**stoml3b, Stomatin (EPB72)-like 3b, Danio rerio [F1R5A4]**

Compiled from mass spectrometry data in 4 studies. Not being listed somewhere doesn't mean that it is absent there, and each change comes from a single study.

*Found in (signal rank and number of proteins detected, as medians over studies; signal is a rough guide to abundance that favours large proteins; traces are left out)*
- embryo: rank 430 of 1500 (1 study)
- larval trunk: rank 1200 of 6800 (1 study)
- larva: rank 1400 of 6000 (1 study)
- sperm: rank 2100 of 4700 (1 study)